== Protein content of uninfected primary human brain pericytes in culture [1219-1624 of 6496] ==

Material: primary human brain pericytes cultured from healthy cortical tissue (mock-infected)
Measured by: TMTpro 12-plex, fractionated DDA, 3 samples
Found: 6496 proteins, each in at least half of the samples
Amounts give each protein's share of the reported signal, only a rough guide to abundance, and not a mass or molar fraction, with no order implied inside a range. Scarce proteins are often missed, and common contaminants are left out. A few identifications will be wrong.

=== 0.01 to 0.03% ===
ATP-binding cassette sub-family F member 2 (ABCF2); Palmitoyl-protein thioesterase ABHD10, mitochondrial (ABHD10); Lysophosphatidylserine lipase ABHD12 (ABHD12); Complex I assembly factor ACAD9, mitochondrial (ACAD9); Acetyl-CoA acetyltransferase, cytosolic (ACAT2); Golgi resident protein GCP60 (ACBD3); Acyl-coenzyme A thioesterase 13 (ACOT13); Actin-like protein 6A (ACTL6A); Disintegrin and metalloproteinase domain-containing protein 9 (ADAM9); Alpha-adducin (ADD1); Gamma-adducin (ADD3); Adenylosuccinate synthetase isozyme 2 (ADSS2); Alkyldihydroxyacetonephosphate synthase, peroxisomal (AGPS); Agrin (AGRN); Activator of 90 kDa heat shock protein ATPase homolog 1 (AHSA1); Aldehyde dehydrogenase, mitochondrial (ALDH2); Aldehyde dehydrogenase, dimeric NADP-preferring (ALDH3A1); Dolichyl-phosphate beta-glucosyltransferase (ALG5); AMP deaminase 2 (AMPD2); Anoctamin-6 (ANO6); Acidic leucine-rich nuclear phosphoprotein 32 family member B (ANP32B); AP-1 complex subunit beta-1 (AP1B1); AP-1 complex subunit mu-1 (AP1M1); AP-2 complex subunit alpha-2 (AP2A2).
AP-3 complex subunit mu-1 (AP3M1); Adenine phosphoribosyltransferase (APRT); ADP-ribosylation factor 3 (ARF3); ADP-ribosylation factor 4 (ARF4); ADP-ribosylation factor 6 (ARF6); ADP-ribosylation factor GTPase-activating protein 3 (ARFGAP3); Arfaptin-1 (ARFIP1); Arginine and glutamate-rich protein 1 (ARGLU1); Activating signal cointegrator 1 complex subunit 3 (ASCC3); Probable bifunctional dTTP/UTP pyrophosphatase/methyltransferase protein (ASMTL); Outer mitochondrial transmembrane helix translocase (ATAD1); Sodium/potassium-transporting ATPase subunit beta-1 (ATP1B1); ATP synthase F(0) complex subunit e, mitochondrial (ATP5ME); ATP synthase F(0) complex subunit g, mitochondrial (ATP5MG); V-type proton ATPase subunit d 1 (ATP6V0D1); V-type proton ATPase subunit C 1 (ATP6V1C1); Ataxin-2-like protein (ATXN2L); B-cell receptor-associated protein 29 (BCAP29); Branched-chain-amino-acid aminotransferase, mitochondrial (BCAT2); Flavin reductase (NADPH) (BLVRB); 3'(2'),5'-bisphosphate nucleotidase 1 (BPNT1); Ribosome biogenesis protein BRX1 homolog (BRIX1); Cell adhesion molecule 3 (CADM3); Calmodulin-3 (CALM3).
Macrophage-capping protein (CAPG); Probable cysteine--tRNA ligase, mitochondrial (CARS2); Caspase-1 (CASP1); Caveolin-2 (CAV2); Caveolae-associated protein 2 (CAVIN2); Chromobox protein homolog 5 (CBX5); Cell division cycle and apoptosis regulator protein 1 (CCAR1); Coiled-coil domain-containing protein 124 (CCDC124); Coiled-coil domain-containing protein 6 (CCDC6); Platelet glycoprotein 4 (CD36); Leukocyte surface antigen CD47 (CD47); CD63 antigen (CD63); Anamorsin (CIAPIN1); Cold-inducible RNA-binding protein (CIRBP); CDGSH iron-sulfur domain-containing protein 2 (CISD2); CAP-Gly domain-containing linker protein 1 (CLIP1); Clathrin light chain B (CLTB); N-acylneuraminate cytidylyltransferase (CMAS); CCHC-type zinc finger nucleic acid binding protein (CNBP); Protein canopy homolog 2 (CNPY2); Protein canopy homolog 3 (CNPY3); Collagen alpha-1(XVIII) chain (COL18A1); Coatomer subunit gamma-2 (COPG2); COP9 signalosome complex subunit 5 (COPS5).
Oxygen-dependent coproporphyrinogen-III oxidase, mitochondrial (CPOX); Cleavage and polyadenylation specificity factor subunit 1 (CPSF1); Cleavage and polyadenylation specificity factor subunit 6 (CPSF6); Cleavage and polyadenylation specificity factor subunit 7 (CPSF7); Casein kinase II subunit alpha (CSNK2A1); Cleavage stimulation factor subunit 3 (CSTF3); Beta-catenin-like protein 1 (CTNNBL1); CTP synthase 1 (CTPS1); Cathepsin Z (CTSZ); Cullin-5 (CUL5); Cytochrome b5 (CYB5A); Cytochrome c (CYCS); Lanosterol 14-alpha demethylase (CYP51A1); Small ribosomal subunit protein mS29 (DAP3); DAZ-associated protein 1 (DAZAP1); Drebrin (DBN1); Lipoamide acyltransferase component of branched-chain alpha-keto acid dehydrogenase complex, mitochondrial (DBT); ATP-dependent RNA helicase DDX18 (DDX18); Probable ATP-dependent RNA helicase DDX27 (DDX27); ATP-dependent RNA helicase DDX42 (DDX42); 7-dehydrocholesterol reductase (DHCR7); Dehydrogenase/reductase SDR family member 9 (DHRS9); ATP-dependent RNA helicase DHX30 (DHX30); DnaJ homolog subfamily A member 2 (DNAJA2).
DnaJ homolog subfamily B member 11 (DNAJB11); DnaJ homolog subfamily B member 4 (DNAJB4); Aspartyl aminopeptidase (DNPEP); Dolichol-phosphate mannosyltransferase subunit 1 (DPM1); Developmentally-regulated GTP-binding protein 1 (DRG1); Cytoplasmic dynein 1 light intermediate chain 1 (DYNC1LI1); Probable rRNA-processing protein EBP2 (EBNA1BP2); Endothelin-converting enzyme 1 (ECE1); Eukaryotic translation elongation factor 1 epsilon-1 (EEF1E1); Epidermal growth factor receptor (EGFR); Translation initiation factor eIF2B subunit alpha (EIF2B1); Eukaryotic translation initiation factor 3 subunit F (EIF3F); Eukaryotic translation initiation factor 3 subunit M (EIF3M); Eukaryotic translation initiation factor 4 gamma 3 (EIF4G3); Elongin-C (ELOC); ER membrane protein complex subunit 1 (EMC1); Emerin (EMD); Echinoderm microtubule-associated protein-like 2 (EML2); Echinoderm microtubule-associated protein-like 4 (EML4); Protein enabled homolog (ENAH); Epidermal growth factor receptor substrate 15-like 1 (EPS15L1); ELKS/Rab6-interacting/CAST family member 1 (ERC1); Endoplasmic reticulum-Golgi intermediate compartment protein 3 (ERGIC3); Persulfide dioxygenase ETHE1, mitochondrial (ETHE1).
RNA-binding protein EWS (EWSR1); Exocyst complex component 1 (EXOC1); Exocyst complex component 2 (EXOC2); Exocyst complex component 4 (EXOC4); Oxaloacetate tautomerase FAHD1, mitochondrial (FAHD1); Oxaloacetate tautomerase FAHD2A, mitochondrial (FAHD2A); Protein FAM162A (FAM162A); Protein FAM50A (FAM50A); Protein FAM98B (FAM98B); Filamin-binding LIM protein 1 (FBLIM1); Fibrillin-1 (FBN1); Farnesyl pyrophosphate synthase (FDPS); Four and a half LIM domains protein 2 (FHL2); FH1/FH2 domain-containing protein 1 (FHOD1); FK506-binding protein 15 (FKBP15); Peptidyl-prolyl cis-trans isomerase FKBP2 (FKBP2); Ras GTPase-activating protein-binding protein 2 (G3BP2); Lysosomal alpha-glucosidase (GAA); Galactokinase (GALK1); Glutamine amidotransferase-like class 1 domain-containing protein 3B, mitochondrial (GATD3B); Guanylate-binding protein 2 (GBP2); Glutamate--cysteine ligase regulatory subunit (GCLM); Rab GDP dissociation inhibitor alpha (GDI1); ATPase GET3 (GET3).
Gamma-glutamyl hydrolase (GGH); Lactoylglutathione lyase (GLO1); Glutaminase kidney isoform, mitochondrial (GLS); Guanine nucleotide-binding protein-like 3 (GNL3); Glucosamine-6-phosphate deaminase 1 (GNPDA1); Golgin subfamily A member 2 (GOLGA2); Golgi-associated PDZ and coiled-coil motif-containing protein (GOPC); Golgi reassembly-stacking protein 2 (GORASP2); Aspartate aminotransferase, cytoplasmic (GOT1); COP9 signalosome complex subunit 1 (GPS1); Eukaryotic peptide chain release factor GTP-binding subunit ERF3A (GSPT1); GTP-binding protein 4 (GTPBP4); Histone H1.0 (H1-0); Histone H1.4 (H1-4); Histidine--tRNA ligase, mitochondrial (HARS2); Hepatoma-derived growth factor-related protein 2 (HDGFL2); Heme-binding protein 2 (HEBP2); 3-hydroxyisobutyrate dehydrogenase, mitochondrial (HIBADH); 3-hydroxyisobutyryl-CoA hydrolase, mitochondrial (HIBCH); HLA class I histocompatibility antigen, B alpha chain (HLA-B); HLA class I histocompatibility antigen, C alpha chain (HLA-C); Heme oxygenase 2 (HMOX2); Heterogeneous nuclear ribonucleoprotein H3 (HNRNPH3); Hippocalcin-like protein 1 (HPCAL1).
11-beta-hydroxysteroid dehydrogenase 1 (HSD11B1); Estradiol 17-beta-dehydrogenase 11 (HSD17B11); Isocitrate dehydrogenase [NAD] subunit beta, mitochondrial (IDH3B); Isocitrate dehydrogenase [NAD] subunit gamma, mitochondrial (IDH3G); Interferon-induced protein with tetratricopeptide repeats 5 (IFIT5); Protein Red (IK); Iron-sulfur cluster assembly enzyme ISCU (ISCU); Integrin alpha-2 (ITGA2); Integrin beta-4 (ITGB4); Integrin beta-5 (ITGB5); Intersectin-1 (ITSN1); ER lumen protein-retaining receptor 1 (KDELR1); Glutathione S-transferase LANCL1 (LANCL1); Putative RNA-binding protein Luc7-like 2 (LUC7L2); Luc7-like protein 3 (LUC7L3); Leucine zipper protein 1 (LUZP1); Latexin (LXN); Cell growth-regulating nucleolar protein (LYAR); Lysophospholipase-like protein 1 (LYPLAL1); Melanoma-associated antigen D2 (MAGED2); Dolichyl-diphosphooligosaccharide--protein glycosyltransferase subunit MAGT1 (MAGT1); Mitogen-activated protein kinase 1 (MAPK1); Mitochondrial antiviral-signaling protein (MAVS); Membrane-bound acylglycerophosphatidylinositol O-acyltransferase MBOAT7 (MBOAT7).
Methylcrotonoyl-CoA carboxylase beta chain, mitochondrial (MCCC2); Malignant T-cell-amplified sequence 1 (MCTS1); Methionine aminopeptidase 1 (METAP1); Mitofusin-2 (MFN2); Proliferation marker protein Ki-67 (MKI67); Matrix metalloproteinase-14 (MMP14); Methylmalonyl-CoA mutase, mitochondrial (MMUT); Myosin phosphatase Rho-interacting protein (MPRIP); Large ribosomal subunit protein uL1m (MRPL1); Large ribosomal subunit protein uL13m (MRPL13); Large ribosomal subunit protein uL15m (MRPL15); Large ribosomal subunit protein bL19m (MRPL19); Large ribosomal subunit protein uL3m (MRPL3); Large ribosomal subunit protein mL37 (MRPL37); Large ribosomal subunit protein mL38 (MRPL38); Large ribosomal subunit protein mL39 (MRPL39); Large ribosomal subunit protein mL45 (MRPL45); Large ribosomal subunit protein mL62 (MRPL58); Small ribosomal subunit protein uS15m (MRPS15); Small ribosomal subunit protein mS22 (MRPS22); Small ribosomal subunit protein mS23 (MRPS23); Small ribosomal subunit protein mS27 (MRPS27); Small ribosomal subunit protein mS31 (MRPS31); Small ribosomal subunit protein mS35 (MRPS35).
Small ribosomal subunit protein uS9m (MRPS9); mRNA turnover protein 4 homolog (MRTO4); DNA mismatch repair protein Msh2 (MSH2); Metastasis-associated protein MTA2 (MTA2); Serine/threonine-protein kinase mTOR (MTOR); Exosome RNA helicase MTR4 (MTREX); Metaxin-1 (MTX1); N-alpha-acetyltransferase 25, NatB auxiliary subunit (NAA25); Nascent polypeptide-associated complex subunit alpha (NACA); Nucleosome assembly protein 1-like 1 (NAP1L1); NBAS subunit of NRZ tethering complex (NBAS); Nuclear cap-binding protein subunit 1 (NCBP1); BOS complex subunit NCLN (NCLN); NADH dehydrogenase [ubiquinone] 1 alpha subcomplex subunit 13 (NDUFA13); NADH dehydrogenase [ubiquinone] 1 alpha subcomplex subunit 8 (NDUFA8); NADH dehydrogenase [ubiquinone] 1 alpha subcomplex assembly factor 2 (NDUFAF2); NADH dehydrogenase [ubiquinone] 1 beta subcomplex subunit 9 (NDUFB9); Neudesin (NENF); Nexilin (NEXN); Nuclear factor 1 C-type (NFIC); Na(+)/H(+) exchange regulatory cofactor NHE-RF1 (NHERF1); Glycylpeptide N-tetradecanoyltransferase 1 (NMT1); Nuclear protein localization protein 4 homolog (NPLOC4); Neuroplastin (NPTN).
Nardilysin (NRDC); RNA cytosine C(5)-methyltransferase NSUN2 (NSUN2); Cytosolic 5'-nucleotidase 3A (NT5C3A); ADP-sugar pyrophosphatase (NUDT5); FMR1-interacting protein NUFIP2 (NUFIP2); Nuclear pore complex protein Nup107 (NUP107); Nuclear pore complex protein Nup133 (NUP133); Nuclear pore complex protein Nup155 (NUP155); Nuclear pore complex protein Nup214 (NUP214); OCIA domain-containing protein 1 (OCIAD1); Oxysterol-binding protein 1 (OSBP); Polyadenylate-binding protein 2 (PABPN1); Serine/threonine-protein kinase PAK 2 (PAK2); Bifunctional 3'-phosphoadenosine 5'-phosphosulfate synthase 1 (PAPSS1); Alpha-parvin (PARVA); Pre-B-cell leukemia transcription factor-interacting protein 1 (PBXIP1); Propionyl-CoA carboxylase alpha chain, mitochondrial (PCCA); Phosphoenolpyruvate carboxykinase [GTP], mitochondrial (PCK2); Programmed cell death protein 6 (PDCD6); Platelet-derived growth factor receptor beta (PDGFRB); PDZ and LIM domain protein 4 (PDLIM4); PDZ and LIM domain protein 7 (PDLIM7); Phosphoribosylformylglycinamidine synthase (PFAS); 6-phosphogluconolactonase (PGLS).
Phosphoacetylglucosamine mutase (PGM3); Peptidyl-prolyl cis-trans isomerase NIMA-interacting 1 (PIN1); 5'-3' exonuclease PLD3 (PLD3); Perilipin-4 (PLIN4); Phospholipid phosphatase 3 (PLPP3); DNA-directed RNA polymerase II subunit RPB1 (POLR2A); Liprin-beta-1 (PPFIBP1); Phostensin (PPP1R18); Serine/threonine-protein phosphatase 2A 55 kDa regulatory subunit B alpha isoform (PPP2R2A); Protein phosphatase 3 catalytic subunit alpha (PPP3CA); Serine/threonine-protein phosphatase 6 catalytic subunit (PPP6C); 5'-AMP-activated protein kinase catalytic subunit alpha-1 (PRKAA1); cAMP-dependent protein kinase type II-alpha regulatory subunit (PRKAR2A); Serine/threonine-protein kinase PRP4 homolog (PRP4K); U4/U6 small nuclear ribonucleoprotein Prp4 (PRPF4); Prosaposin (PSAP); Proteasome subunit beta type-3 (PSMB3); Proteasome subunit beta type-5 (PSMB5); Proteasome subunit beta type-9 (PSMB9); Small ribosomal subunit protein mS39 (PTCD3); Prostaglandin F2 receptor negative regulator (PTGFRN); Paxillin (PXN); Nicotinate-nucleotide pyrophosphorylase [carboxylating] (QPRT); Ras-related protein Rab-1B (RAB1B).
Ras-related protein Rab-27B (RAB27B); Ras-related protein Rab-2A (RAB2A); Ras-related protein Rab-35 (RAB35); mRNA export factor RAE1 (RAE1); Ran-specific GTPase-activating protein (RANBP1); Histone-binding protein RBBP7 (RBBP7); Regulator of chromosome condensation (RCC1); Retinol dehydrogenase 11 (RDH11); Protein RER1 (RER1); Oligoribonuclease, mitochondrial (REXO2); GTP-binding protein Rheb (RHEB); Rho-related GTP-binding protein RhoG (RHOG); Rho-associated protein kinase 2 (ROCK2); Regulation of nuclear pre-mRNA domain-containing protein 1B (RPRD1B); Small ribosomal subunit protein uS19 (RPS15); Ribosomal protein eS27-like (RPS27L); Ras-related protein R-Ras (RRAS); Ribonucleoside-diphosphate reductase large subunit (RRM1); Ribosomal RNA processing protein 1 homolog A (RRP1); Ribosome biogenesis regulatory protein homolog (RRS1); Ras suppressor protein 1 (RSU1); Reticulon-1 (RTN1); RUN and FYVE domain-containing protein 1 (RUFY1); Protein S100-A4 (S100A4).
Scaffold attachment factor B2 (SAFB2); Sterile alpha motif domain-containing protein 9-like (SAMD9L); Sorting and assembly machinery component 50 homolog (SAMM50); Histone deacetylase complex subunit SAP18 (SAP18); U4/U6.U5 tri-snRNP-associated protein 1 (SART1); Spliceosome associated factor 3, U4/U6 recycling protein (SART3); Saccharopine dehydrogenase-like oxidoreductase (SCCPDH); Protein scribble homolog (SCRIB); N-terminal kinase-like protein (SCYL1); Stromal cell-derived factor 2 (SDF2); Protein SEC13 homolog (SEC13); SEC14-like protein 2 (SEC14L2); Protein transport protein Sec24A (SEC24A); Translocation protein SEC62 (SEC62); Leukocyte elastase inhibitor (SERPINB1); Plasminogen activator inhibitor 1 (SERPINE1); Splicing factor 3A subunit 2 (SF3A2); Endophilin-B1 (SH3GLB1); Superkiller complex protein 8 (SKIC8); S-phase kinase-associated protein 1 (SKP1); Mitochondrial 2-oxoglutarate/malate carrier protein (SLC25A11); Mitochondrial glutamate carrier 1 (SLC25A22); ADP/ATP translocase 3 (SLC25A6); Amino acid transporter heavy chain SLC3A2 (SLC3A2).
SWI/SNF complex subunit SMARCC2 (SMARCC2); Structural maintenance of chromosomes protein 2 (SMC2); Structural maintenance of chromosomes protein 4 (SMC4); WD40 repeat-containing protein SMU1 (SMU1); Small nuclear ribonucleoprotein-associated proteins B and B' (SNRPB); Beta-2-syntrophin (SNTB2); Sorting nexin-12 (SNX12); Sorting nexin-3 (SNX3); Sorting nexin-5 (SNX5); Sorbin and SH3 domain-containing protein 2 (SORBS2); Sorbitol dehydrogenase (SORD); Nuclear autoantigen Sp-100 (SP100); C-Jun-amino-terminal kinase-interacting protein 4 (SPAG9); SPARC (SPARC); Serine palmitoyltransferase 1 (SPTLC1); Sequestosome-1 (SQSTM1); Sorcin (SRI); Serine/arginine-rich splicing factor 4 (SRSF4); Signal transducer and activator of transcription 6 (STAT6); Double-stranded RNA-binding protein Staufen homolog 1 (STAU1); Syntaxin-12 (STX12); Syntaxin-7 (STX7); Syntaxin-binding protein 3 (STXBP3); Inactive C-alpha-formylglycine-generating enzyme 2 (SUMF2).
Small ubiquitin-related modifier 1 (SUMO1); SUN domain-containing protein 2 (SUN2); Transcription elongation factor SPT5 (SUPT5H); Transcription elongation factor SPT6 (SUPT6H); Nesprin-3 (SYNE3); Antigen peptide transporter 1 (TAP1); TAR DNA-binding protein 43 (TARDBP); Tubulin-specific chaperone A (TBCA); Tubulin-folding cofactor B (TBCB); Tubulin-specific chaperone D (TBCD); Thrombospondin-1 (THBS1); Thimet oligopeptidase (THOP1); THUMP domain-containing protein 1 (THUMPD1); Transmembrane 9 superfamily member 3 (TM9SF3); Translation machinery-associated protein 7 (TMA7); Tropomodulin-1 (TMOD1); Tropomodulin-3 (TMOD3); Tensin-2 (TNS2); Mitochondrial import receptor subunit TOM40 homolog (TOMM40); Translocating chain-associated membrane protein 1 (TRAM1); Tripartite motif-containing protein 16 (TRIM16); E3 ubiquitin-protein ligase TRIM21 (TRIM21); E3 ubiquitin-protein ligase TRIP12 (TRIP12); tRNA methyltransferase 10 homolog C (TRMT10C).
Elongation factor Ts, mitochondrial (TSFM); Tubulin--tyrosine ligase-like protein 12 (TTLL12); Tubulin alpha-1C chain (TUBA1C); Twinfilin-1 (TWF1); Alpha-taxilin (TXLNA); Thioredoxin domain-containing protein 12 (TXNDC12); Thioredoxin-like protein 1 (TXNL1); Ubiquitin-like modifier-activating enzyme 7 (UBA7); SUMO-conjugating enzyme UBC9 (UBE2I); Ubiquitin-conjugating enzyme E2 variant 1 (UBE2V1); Ubiquitin recognition factor in ER-associated degradation protein 1 (UFD1); Vasodilator-stimulated phosphoprotein (VASP); Prefoldin subunit 3 (VBP1); Intermembrane lipid transfer protein VPS13C (VPS13C); Vacuolar protein sorting-associated protein 26A (VPS26A); Vacuolar protein sorting-associated protein VTA1 homolog (VTA1); WASH complex subunit 4 (WASHC4); WD repeat-containing protein 82 (WDR82); Y-box-binding protein 1 (YBX1); Zinc finger CCCH domain-containing protein 15 (ZC3H15); Zinc finger RNA-binding protein (ZFR); Zinc finger Ran-binding domain-containing protein 2 (ZRANB2).